Mus musculus Ube2q2 (Ubiquitin-conjugating enzyme E2 Q2)

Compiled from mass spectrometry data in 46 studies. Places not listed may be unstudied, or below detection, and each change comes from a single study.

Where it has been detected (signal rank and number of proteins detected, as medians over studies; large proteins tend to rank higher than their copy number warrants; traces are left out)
late 2-cell embryo [no. 1100 of 5200 (2 studies, 700 to 1500)]
late 1-cell embryo [no. 1400 of 5200 (2 studies, 400 to 2400)]
MII oocytes [no. 1400 of 5200 (2 studies, 840 to 2000)]
nucleus accumbens [no. 1800 of 5400 (1 study)]
pancreatic epithelial cells [no. 2400 of 5400 (1 study)]
immortalized bone marrow-derived macrophages [no. 2300 of 4400 (1 study)]
embryonic stem cells [no. 3000 of 6300 (4 studies, 2000 to 3500)]
granulosa cells [no. 2100 of 3200 (1 study)]
T cells [no. 3500 of 7400 (1 study)]
Hepa 1-6 cells [no. 3600 of 7800 (1 study)]
testis [no. 4000 of 9600 (2 studies, 3100 to 5000)]
Th2 cells [no. 3500 of 7200 (1 study)]
pluripotent stem cells [no. 3500 of 7000 (1 study)]
oocytes [no. 2900 of 4700 (2 studies, 1800 to 4000)]
lung adenocarcinoma cells [no. 3200 of 5500 (1 study)]
bone marrow-derived macrophages [no. 4000 of 7800 (3 studies, 1900 to 5500)]
activated B cells [no. 4000 of 7800 (2 studies, 3800 to 4200)]
thymus [no. 4100 of 8000 (1 study)]
cytotoxic T cells [no. 3800 of 6800 (2 studies, 3700 to 3900)]
pancreatic islets [no. 4300 of 8500 (2 studies, 3500 to 5200)]
MH22a cells [no. 3800 of 6300 (1 study)]
B cells [no. 4400 of 7500 (1 study)]
embryonic fibroblasts [no. 4200 of 6400 (3 studies, 3900 to 4300)]
brain [no. 5200 of 9100 (2 studies, 3700 to 6700)]
liver [no. 5100 of 8500 (2 studies, 3000 to 7300)]
pancreas [no. 5100 of 7900 (1 study)]
striatum [no. 5100 of 7800 (1 study)]
spermatogonia [no. 5000 of 7300 (1 study)]
IMG microglial cells [no. 5600 of 8300 (1 study)]
thalamus [no. 6000 of 8800 (1 study)]
kidney [no. 7400 of 11000 (1 study)]

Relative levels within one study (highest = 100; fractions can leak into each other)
4-cell embryo 100, late 2-cell embryo 73, late 1-cell embryo 73, MII oocytes 55, down to blastocyst 7

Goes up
primary B cells from mouse lymph nodes; activated vs naive: quantified only in Activated control (n=3)
B cells purified from lymph nodes of adult C57BL/6 mice; anti-IgM + anti-CD40 (40 h) vs naive: 1.5× (n=3)
B cells purified from lymph nodes of adult C57BL/6 mice; anti-IgM + anti-CD40 + IL-4 (40 h) vs naive: 1.6× (n=3)
B cells purified from lymph nodes of adult C57BL/6 mice; anti-IgM + IL-4 (40 h) vs naive: 1.5× (n=3)
primary CD4+ T cells from mice transduced with an empty vector; CD3/CD28 activation for 24 h vs non-stimulated, empty vector: 1.7× (n=4)
primary CD4+ T cells from mice transduced with an empty vector; CD3/CD28 activation for 48 h vs non-stimulated, empty vector: 2× (n=4)
CD8+ T cells from wild-type mice; CD3/CD28 stimulation for 48 h vs not stimulated, Foxk1 knockout: 2.9× (n=4)
medium conditioned for 24 h by gonadal white adipose tissue adipocytes from high-fat-diet-fed mice; medium from Atg7 knockout adipocytes vs medium from wild type adipocytes, both on high-fat diet: 2× (n=4)
late 1-cell embryos of B6D2F1 mice vs metaphase II oocytes of B6D2F1 mice; late 1-cell embryos vs MII oocytes: 2.2× (n=2)
oocytes isolated from mouse ovaries; postnatal day 5 vs day 2: 3.3× (n=6)
oocytes isolated from mouse ovaries; postnatal day 15 vs day 10: 2.4× (n=6)
phagosomes isolated from RAW264.7 mouse macrophages; IFN-γ activation vs resting: 1.9× (n=3)

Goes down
mouse oocytes and preimplantation embryos; 8-cell embryo vs 4-cell embryo: 3.1× (n=3)
mouse embryonic fibroblasts and early iPSC colonies during reprogramming with Yamanaka factors; CYLD-deficient vs wild-type, day 3 of reprogramming: 3.4× (n=3)
mouse embryonic fibroblasts and early iPSC colonies during reprogramming with Yamanaka factors; CYLD-deficient vs wild-type, day 4 of reprogramming: 2.2× (n=3)
immortalized bone-marrow-derived macrophages from mice; Pam3CSK4 priming then transfected Kdo2-lipid A vs untreated: 2.2× (n=3)
immortalized bone-marrow-derived macrophages from mice; Pam3CSK4 priming then transfected lipid IVa vs untreated: 1.6× (n=3)